Branched-chain-amino-acid aminotransferase (I79_004748) in Cricetulus griseus [G3H3D3]

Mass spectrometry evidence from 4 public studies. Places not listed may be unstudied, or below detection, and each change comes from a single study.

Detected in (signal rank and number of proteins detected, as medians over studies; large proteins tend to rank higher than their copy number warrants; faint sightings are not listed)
* CHO-K1 cells — no. 1700 of 4400 (3 studies, 1200 to 2000)
* V79 cells — no. 1500 of 2200 (1 study)
* CHO-K1GS cells — no. 3300 of 4700 (1 study)